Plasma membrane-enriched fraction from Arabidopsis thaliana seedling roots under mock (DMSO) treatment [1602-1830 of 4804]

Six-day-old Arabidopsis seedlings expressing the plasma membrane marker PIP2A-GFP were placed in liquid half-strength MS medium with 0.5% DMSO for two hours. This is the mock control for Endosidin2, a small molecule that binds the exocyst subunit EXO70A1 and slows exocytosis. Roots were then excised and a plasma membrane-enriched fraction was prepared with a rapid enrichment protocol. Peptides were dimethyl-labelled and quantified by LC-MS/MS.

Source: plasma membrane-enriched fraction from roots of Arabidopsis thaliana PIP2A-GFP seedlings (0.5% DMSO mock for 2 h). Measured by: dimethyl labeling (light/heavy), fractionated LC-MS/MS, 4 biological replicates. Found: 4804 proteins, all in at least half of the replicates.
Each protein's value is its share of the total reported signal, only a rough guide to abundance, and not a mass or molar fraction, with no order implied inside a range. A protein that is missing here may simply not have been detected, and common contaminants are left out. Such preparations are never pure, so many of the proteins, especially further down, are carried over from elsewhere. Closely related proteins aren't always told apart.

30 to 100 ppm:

| Id | Protein id | Protein | Annotated in |
| --- | --- | --- | --- |
| AATL1 | Q9SX98 | Lysine histidine transporter-like 8 | cell membrane |
| ABCB12 | Q9FWX8 | ABC transporter B family member 12 | membrane |
| ABCB2 | Q8LPK2 | ABC transporter B family member 2 | membrane |
| ABCB7 | Q9FHF1 | ABC transporter B family member 7 | membrane |
| ABCG40 | Q9M9E1 | ABC transporter G family member 40 | cell membrane |
| ABCI17 | Q9C9W0 | ABC transporter I family member 17 |  |
| ACA2 | O81108 | Calcium-transporting ATPase 2, plasma membrane-type | endoplasmic reticulum |
| ACR12 | Q9LZ23 | ACT domain-containing protein ACR12 | plastid and chloroplast |
| ALA11 | Q9SAF5 | Probable phospholipid-transporting ATPase 11 | membrane |
| ANN4 | Q9ZVJ6 | Annexin D4 |  |
| AOX1A/AOX1B/AOX1C | Q39219 | Ubiquinol oxidase 1a, mitochondrial | mitochondrion |
| APC3 | Q9LY28 | Calcium-dependent mitochondrial ATP-magnesium/phosphate carrier protein 3 | mitochondrion |
| APM1 | Q8VZH2 | Aminopeptidase M1 | membrane and microsome membrane |
| ARAC4/ARAC5 | Q38919 | Rac-like GTP-binding protein ARAC4 | cytoplasm and cell membrane |
| ASP1 | P46643 | Aspartate aminotransferase, mitochondrial | mitochondrion |
| ASP3 | P46644 | Aspartate aminotransferase 3, chloroplastic | plastid and chloroplast |
| At1g01180 | AT1G01180 | S-adenosyl-L-methionine-dependent methyltransferases superfamily protein |  |
| AT1G02080 | AT1G02080 | transcription regulators |  |
| At1g05070 | AT1G05070 | Protein of unknown function (DUF1068) |  |
| AT1G05320 | AT1G05320 | FUNCTIONS IN: molecular_function unknown |  |
| AT1G07030.1 | AT1G07030.1 | Mitochondrial substrate carrier family protein |  |
| At1g10510 | AT1G10510 | RNI-like superfamily protein |  |
| AT1G21370 | AT1G21370 | unknown protein |  |
| AT1G21630 | AT1G21630 | Calcium-binding EF hand family protein |  |
| At1g29320 | AT1G29320 | Transducin/WD40 repeat-like superfamily protein |  |
| At1g29530 | AT1G29530 | unknown protein |  |
| At1g30630 | Q9SA78 | Coatomer subunit epsilon-1 | cytoplasm and Golgi |
| At1g33810 | AT1G33810 | unknown protein |  |
| AT1G42470.1 | AT1G42470.1 | Patched family protein |  |
| At1g47640 | AT1G47640 | unknown protein |  |
| At1g48200 | AT1G48200 | unknown protein |  |
| At1g48610 | Q94AD1 | Putative DNA-binding protein At1g48610 | nucleus |
| At1g51840 | AT1G51840 | protein kinase-related |  |
| At1g62020 | Q94A40 | Coatomer subunit alpha-1 | cytoplasm and Golgi |
| At1g66180 | AT1G66180 | Eukaryotic aspartyl protease family protein |  |
| At1g73620 | AT1G73620 | Pathogenesis-related thaumatin superfamily protein |  |
| AT1G78040 | AT1G78040 | Pollen Ole e 1 allergen and extensin family protein |  |
| At1g80180 | Q9SSC1 | MAPK kinase substrate protein At1g80180 |  |
| AT2G01070 | AT2G01070 | Lung seven transmembrane receptor family protein |  |
| AT2G03810 | AT2G03810 | 18S pre-ribosomal assembly protein gar2-related |  |
| At2g16660 | AT2G16660 | Major facilitator superfamily protein |  |
| AT2G18690 | AT2G18690 | unknown protein |  |
| At2g20940 | AT2G20940 | Protein of unknown function (DUF1279) |  |
| AT2G23630.1 | AT2G23630.1 | SKU5 similar 16 |  |
| At2g25310 | AT2G25310 | Protein of unknown function (DUF2012) |  |
| At2g27500 | Q9ZQG9 | Glucan endo-1,3-beta-glucosidase 14 | cell membrane and secreted |
| At2g28960 | C0LGL4 | Probable LRR receptor-like serine/threonine-protein kinase At2g28960 | membrane |
| AT2G34040 | AT2G34040 | Apoptosis inhibitory protein 5 (API5) |  |
| At2g34357 | AT2G34357 | ARM repeat superfamily protein |  |
| At2g39960 | P58684 | Signal peptidase complex subunit 2 | endoplasmic reticulum |
| At3g06270 | Q7XJ53 | Probable protein phosphatase 2C 35 |  |
| At3g07010 | Q9M8Z8 | Probable pectate lyase 8 |  |
| AT3G07810 | AT3G07810 | RNA-binding (RRM/RBD/RNP motifs) family protein |  |
| At3g09570 | AT3G09570 | Lung seven transmembrane receptor family protein |  |
| At3g11320/UUAT1/At5g05820/… | Q5XF09 | Probable sugar phosphate/phosphate translocator At3g11320 | membrane |
| At3g11710 | Q9ZPI1 | Lysine--tRNA ligase, cytoplasmic | cytoplasm and cytosol |
| At3g12030 | AT3G12030 | Protein of unknown function DUF106, transmembrane |  |
| At3g13990 | AT3G13990 | Kinase-related protein of unknown function (DUF1296) |  |
| At3g17430 | Q9LRP2 | Probable sugar phosphate/phosphate translocator At3g17430 | membrane |
| At3g18580 | AT3G18580 | Nucleic acid-binding, OB-fold-like protein |  |
| At3g20380 | AT3G20380 | TRAF-like family protein |  |
| AT3G20920 | AT3G20920 | translocation protein-related |  |
| AT3G23600 | AT3G23600 | alpha/beta-Hydrolases superfamily protein |  |
| AT3G27325 | AT3G27325 | hydrolases, acting on ester bonds |  |
| At3g62580 | AT3G62580 | Late embryogenesis abundant protein (LEA) family protein |  |
| At4g01440 | Q9M130 | WAT1-related protein At4g01440 | membrane |
| At4g04750 | Q8GXK5 | Sugar transporter ERD6-like 14 | membrane |
| At4g14615 | AT4G14615 | unknown protein |  |
| At4g17070 | AT4G17070 | peptidyl-prolyl cis-trans isomerases |  |
| At4g22670 | Q93YR3 | FAM10 family protein At4g22670 |  |
| At4g24290 | Q9STW5 | MACPF domain-containing protein At4g24290 |  |
| AT4G29520.1 | AT4G29520.1 | LOCATED IN: endoplasmic reticulum, plasma membrane |  |
| AT4G32920 | AT4G32920 | glycine-rich protein |  |
| At4g39840 | AT4G39840 | unknown protein |  |
| At5g01460 | Q9M028 | LIMR family protein At5g01460 | membrane |
| At5g05160 | Q9FHK7 | Probable leucine-rich repeat receptor-like protein kinase At5g05160 | membrane |
| AT5G05210 | AT5G05210 | Surfeit locus protein 6 |  |
| At5g09960 | AT5G09960 | FUNCTIONS IN: molecular_function unknown |  |
| At5g10020 | Q0WR59 | Probable inactive receptor kinase At5g10020 | membrane |
| At5g10780 | AT5G10780 | ER membrane protein complex subunit 4 |  |
| AT5G16660.2 | AT5G16660.2 | unknown protein |  |
| At5g16950 | AT5G16950 | unknown protein |  |
| AT5G19820.1 | AT5G19820.1 | ARM repeat superfamily protein |  |
| At5g24690 | AT5G24690 | Protein of unknown function (DUF3411) |  |
| At5g24710 | AT5G24710 | Transducin/WD40 repeat-like superfamily protein |  |
| AT5G27395 | AT5G27395 | Mitochondrial inner membrane translocase complex, subunit Tim44-related protein |  |
| At5g36230 | AT5G36230 | ARM repeat superfamily protein |  |
| AT5G51400.1 | AT5G51400.1 | PLAC8 family protein |  |
| At5g58410 | Q9FGI1 | E3 ubiquitin-protein ligase listerin | cytoplasm and cytosol |
| AT5G61240 | AT5G61240 | Leucine-rich repeat (LRR) family protein |  |
| At5g64400 | AT5G64400 | (thale cress) hypothetical protein |  |
| At5g64500 | Q9FLG8 | Probable sphingolipid transporter spinster homolog 2 | late endosome membrane and lysosome |
| At5g67630 | AT5G67630 | P-loop containing nucleoside triphosphate hydrolases superfamily protein |  |
| ATO | Q9FG01 | Splicing factor SF3a60 homolog | nucleus |
| AZG1 | Q9SRK7 | Adenine/guanine permease AZG1 | membrane |
| BIG5 | F4IXW2 | Brefeldin A-inhibited guanine nucleotide-exchange protein 5 | cytoplasm and cytosol |
| CBSDUF6 | Q8VZI2 | DUF21 domain-containing protein At4g33700 | membrane |
| CCT7 | Q9SF16 | T-complex protein 1 subunit eta | cytoplasm |
| CLB | Q9LEX1 | Calcium-dependent lipid-binding protein | nucleus |
| CPK1 | Q06850 | Calcium-dependent protein kinase 1 | peroxisome |
| CPK10 | Q9M9V8 | Calcium-dependent protein kinase 10 | membrane |
| CPN60A1 | P21238 | Chaperonin 60 subunit alpha 1, chloroplastic | plastid and chloroplast |
| CRK10 | Q8GYA4 | Cysteine-rich receptor-like protein kinase 10 | membrane |
| CRK2 | Q9CAL3 | Cysteine-rich receptor-like protein kinase 2 | membrane |
| CRK5 | Q9SCS2 | CDPK-related kinase 5 | membrane |
| CSP3 | Q94C69 | Cold shock domain-containing protein 3 | nucleus and cytoplasm |
| CSP4 | Q38896 | Cold shock domain-containing protein 4 | cytoplasm and nucleus |
| CuAOzeta | Q8L866 | Amine oxidase [copper-containing] zeta, peroxisomal | peroxisome |
| CURT1A | O04616 | Protein CURVATURE THYLAKOID 1A, chloroplastic | plastid and chloroplast |
| CYP51G1 | Q9SAA9 | Sterol 14-demethylase | membrane |
| CYS4 | Q84WT8 | Cysteine proteinase inhibitor 4 | secreted |
| DHS1 | P29976 | Phospho-2-dehydro-3-deoxyheptonate aldolase 1, chloroplastic | plastid and chloroplast |
| DIT1 | Q9LXV3 | Dicarboxylate transporter 1, chloroplastic | plastid and chloroplast |
| DTX31 | Q9LPV4 | Protein DETOXIFICATION 31 | membrane |
| DTX36 | Q9SAB0 | Protein DETOXIFICATION 36 | membrane |
| EDA30 | F4J2C8 | Protein EMBRYO SAC DEVELOPMENT ARREST 30 | membrane |
| EIF2B | Q41969 | Eukaryotic translation initiation factor 2 subunit beta | cytoplasm and cytosol |
| EIF4E1 | O23252 | Eukaryotic translation initiation factor 4E-1 | nucleus and cytoplasm |
| ENODL14 | Q9SK27 | Early nodulin-like protein 14 | cell membrane |
| ERD6 | O04036 | Sugar transporter ERD6 | membrane |
| ERD7 | O48832 | Protein EARLY-RESPONSIVE TO DEHYDRATION 7, chloroplastic | plastid and chloroplast |
| ERDJ3B | Q9LZK5 | DnaJ protein ERDJ3B | endoplasmic reticulum |
| FAAH | Q7XJJ7 | Fatty acid amide hydrolase | endoplasmic reticulum and cell membrane |
| FRO3 | F4I4K7 | Ferric reduction oxidase 3, mitochondrial | mitochondrion |
| FTSH1 | Q39102 | ATP-dependent zinc metalloprotease FTSH 1, chloroplastic | plastid and chloroplast |
| FTSH10 | Q8VZI8 | ATP-dependent zinc metalloprotease FTSH 10, mitochondrial | mitochondrion |
| FUM1 | P93033 | Fumarate hydratase 1, mitochondrial | mitochondrion |
| GAMMACAL1 | Q9FMV1 | Gamma carbonic anhydrase-like 1, mitochondrial | mitochondrion |
| GAUT11 | Q949Q1 | Hexosyltransferase GAUT11 | Golgi |
| GDI1 | Q96254 | Guanosine nucleotide diphosphate dissociation inhibitor 1 |  |
| GHR1 | C0LGQ9 | LRR receptor-like serine/threonine-protein kinase GHR1 | cell membrane |
| GMT1 | Q9LY62 | Glycosylinositol phosphorylceramide mannosyl transferase 1 | Golgi |
| GPX3 | O22850 | Probable glutathione peroxidase 3, mitochondrial | mitochondrion |
| GSTU25 | Q9SHH7 | Glutathione S-transferase U25 | cytoplasm and cytosol |
| HSP70-6 | Q9STW6 | Heat shock 70 kDa protein 6, chloroplastic | plastid and chloroplast |
| IMK3 | C0LGP9 | Probable leucine-rich repeat receptor-like protein kinase IMK3 | cell membrane |
| JAL9 | F4IB95 | Jacalin-related lectin 9 |  |
| KAPP | P46014 | Protein phosphatase 2C 70 | cell membrane |
| KOR2 | O04478 | Endoglucanase 7 | membrane |
| LCV2 | Q9C8C1 | Protein LIKE COV 2 | membrane |
| LPEAT2 | Q8S8S2 | Lysophospholipid acyltransferase LPEAT2 | Golgi and late endosome membrane |
| LTPG7 | Q6NLF7 | Non-specific lipid transfer protein GPI-anchored 7 | cell membrane |
| MLO6 | Q94KB7 | MLO-like protein 6 | membrane |
| MNS1 | Q9C512 | Mannosyl-oligosaccharide 1,2-alpha-mannosidase MNS1 | Golgi |
| MNS3 | Q93Y37 | Mannosyl-oligosaccharide 1,2-alpha-mannosidase MNS3 | Golgi |
| MYB20 | Q9C7U7 | Transcription factor MYB20 | nucleus |
| NAP1;1 | Q9SZI2 | Nucleosome assembly protein 1;1 | nucleus and cytoplasm |
| NET4A | F4KEW8 | Protein NETWORKED 4A | vacuole |
| NOP2A | Q9FG73 | 25S rRNA (cytosine-C(5))-methyltransferase NOP2A | nucleus and nucleolus |
| NPF2.9 | Q9M9V7 | Protein NRT1/ PTR FAMILY 2.9 | cell membrane |
| NPF5.16 | Q9SK96 | Protein NRT1/ PTR FAMILY 5.16 | membrane |
| NRAMP1 | Q9SAH8 | Metal transporter Nramp1 | cell membrane |
| NRAMP3 | Q9SNV9 | Metal transporter Nramp3 | vacuole |
| NUCL1 | Q9FVQ1 | Nucleolin 1 | nucleus and nucleolus |
| NUG2 | Q9C923 | Nuclear/nucleolar GTPase 2 | nucleus and nucleolus |
| OFUT27 | Q8GZ81 | O-fucosyltransferase 27 | membrane |
| OPR1 | Q8LAH7 | 12-oxophytodienoate reductase 1 | cytoplasm |
| OXA1 | Q42191 | Mitochondrial inner membrane protein OXA1 | mitochondrion |
| P5CSB | P54888 | Delta-1-pyrroline-5-carboxylate synthase B |  |
| PAM16L2 | Q93VV9 | Mitochondrial import inner membrane translocase subunit PAM16 like 2 | mitochondrion and cytoplasm |
| PAP6 | Q9LW57 | Plastid-lipid-associated protein 6, chloroplastic | plastid and chloroplast |
| PAS1 | Q7DMA9 | Peptidyl-prolyl cis-trans isomerase PASTICCINO1 | endoplasmic reticulum and cytoplasm |
| PAT09 | Q8VYS8 | Probable protein S-acyltransferase 9 | cell membrane |
| PDLP5 | Q8GUJ2 | Plasmodesmata-located protein 5 | cell membrane and cell junction |
| PEX11D | O80845 | Peroxisomal membrane protein 11D | peroxisome |
| PFP-BETA1 | Q8W4M5 | Pyrophosphate--fructose 6-phosphate 1-phosphotransferase subunit beta 1 | cytoplasm |
| PGDH1 | O49485 | D-3-phosphoglycerate dehydrogenase 1, chloroplastic | plastid and chloroplast |
| PILS5 | Q9SHL8 | Protein PIN-LIKES 5 | endoplasmic reticulum |
| PILS6 | Q9LZN2 | Protein PIN-LIKES 6 | endoplasmic reticulum |
| PLAT2 | Q9SIE7 | PLAT domain-containing protein 2 | endoplasmic reticulum |
| PME18 | Q1JPL7 | Pectinesterase/pectinesterase inhibitor 18 | secreted and cell wall |
| PRA1F2 | Q9C889 | PRA1 family protein F2 | endosome membrane and vacuole |
| PRA1F4 | Q9LIC7 | PRA1 family protein F4 | endosome membrane |
| PRF1 | Q42449 | Profilin-1 | cytoplasm and cytoskeleton |
| PRL1 | Q42384 | Protein pleiotropic regulatory locus 1 | nucleus |
| PROT2 | P92962 | Proline transporter 2 | cell membrane |
| PTAC5 | A1A6M1 | Protein disulfide isomerase pTAC5, chloroplastic | plastid and chloroplast |
| PUMP3 | Q9XI74 | Mitochondrial uncoupling protein 3 | mitochondrion |
| PWP2 | Q8VYZ5 | Periodic tryptophan protein 2 | nucleus and nucleolus |
| PYD3 | Q8H183 | Beta-ureidopropionase | cytoplasm |
| QCR7-2 | F4JWS8 | Cytochrome b-c1 complex subunit 7-2, mitochondrial | mitochondrion |
| RABA5A | Q9FGK5 | Ras-related protein RABA5a | cell membrane |
| RABD1 | Q9ZRE2 | Ras-related protein RABD1 | Golgi |
| RABE1D | Q9LZD4 | Ras-related protein RABE1d | Golgi and cell membrane |
| RANGAP2 | Q9M651 | RAN GTPase-activating protein 2 | cytoplasm and nucleus |
| RBCS-2B/RBCS-3B | P10797 | Ribulose bisphosphate carboxylase small subunit 2B, chloroplastic | plastid and chloroplast |
| RE | B9DFK5 | Protein RETICULATA, chloroplastic | plastid and chloroplast |
| RLP4 | F4HWL3 | Receptor-like protein 4 | cell membrane |
| RPL10AB | P59230 | Large ribosomal subunit protein uL1y |  |
| RPL18AC | Q9LUD4 | Large ribosomal subunit protein eL20x |  |
| rpl2-A | P56791 | Large ribosomal subunit protein uL2cz/uL2cy | plastid and chloroplast |
| RPL2-N | P93311 | Large ribosomal subunit protein uL2mz, N-terminal part | mitochondrion |
| RPL26B | Q9FJX2 | Large ribosomal subunit protein uL24y |  |
| RPN11 | Q9LT08 | 26S proteasome non-ATPase regulatory subunit 14 homolog |  |
| RPN7 | Q93Y35 | 26S proteasome non-ATPase regulatory subunit 6 homolog |  |
| RPS19A | Q9SGA6 | Small ribosomal subunit protein eS19z |  |
| RPT2A/RPT2B | Q9SZD4 | 26S proteasome regulatory subunit 4 homolog A | cytoplasm and p-body |
| RPT3 | Q9SEI4 | 26S proteasome regulatory subunit 6B homolog | cytoplasm and nucleus |
| RTNLB3 | Q9SH59 | Reticulon-like protein B3 | endoplasmic reticulum and vacuole |
| SAM1 | P23686 | S-adenosylmethionine synthase 1 | cytoplasm |
| SDH4 | Q941A0 | Succinate dehydrogenase subunit 4, mitochondrial | mitochondrion |
| SDR4 | F4J2Z7 | Short-chain dehydrogenase reductase 4 |  |
| SEC24A | Q9SFU0 | Protein transport protein SEC24 A | cytoplasmic vesicle and copii-coated vesicle membrane |
| SEC24B | Q9M291 | Protein transport protein SEC24 B | cytoplasmic vesicle and copii-coated vesicle membrane |
| SEC3A/SEC3B | Q9SX85 | Exocyst complex component SEC3A | cytoplasm and cytosol |
| SFC1 | Q9M038 | Mitochondrial succinate-fumarate transporter 1 | mitochondrion |
| SFP1 | Q94CI7 | Sugar transporter ERD6-like 17 | membrane |
| SIA1 | Q8VZJ0 | Sialyltransferase-like protein 1 | Golgi |
| SPHK1 | Q8L7L1 | Sphingosine kinase 1 | vacuole |
| SSL12 | P94111 | Protein STRICTOSIDINE SYNTHASE-LIKE 12 | vacuole |
| STR9 | O48529 | Rhodanese-like domain-containing protein 9, chloroplastic | plastid and chloroplast |
| SWA1 | O82266 | Protein SLOW WALKER 1 | nucleus and nucleolus |
| SYT5 | Q8L706 | Synaptotagmin-5 | membrane |
| TAF15B | Q94KD0 | Transcription initiation factor TFIID subunit 15b | nucleus |
| TBL35 | Q8RXQ1 | Protein trichome birefringence-like 35 | membrane |
| TIF3F1 | O04202 | Eukaryotic translation initiation factor 3 subunit F | cytoplasm |
| TIL | Q9FGT8 | Temperature-induced lipocalin-1 | cell membrane and cytoplasm |
| TIM14-3 | Q9LYY2 | Mitochondrial import inner membrane translocase subunit TIM14-3 | mitochondrion |
| TMKL1 | P33543 | Putative kinase-like protein TMKL1 | membrane |
| TUFA | P17745 | Elongation factor Tu, chloroplastic | plastid and chloroplast |
| UBP12 | Q9FPT1 | Ubiquitin C-terminal hydrolase 12 |  |
| UCC3 | Q96316 | Uclacyanin-3 | cell membrane |
| UGD4 | Q9FM01 | UDP-glucose 6-dehydrogenase 4 |  |
| WIH1 | Q9FJW3 | Protein CYSTEINE-RICH TRANSMEMBRANE MODULE 13 | cell membrane |
| WSD7 | Q94CK0 | Wax ester synthase/diacylglycerol acyltransferase 7 | cell membrane and endoplasmic reticulum |
| XRN3 | Q9FQ03 | 5'-3' exoribonuclease 3 | nucleus |
| XTH8 | Q8L9A9 | Probable xyloglucan endotransglucosylase/hydrolase protein 8 | secreted and cell wall |
| YAO | Q9M0V4 | U3 snoRNP-associated protein-like YAO | nucleus and nucleolus |
| YIP4B | Q93VH1 | Protein YIP4b | Golgi |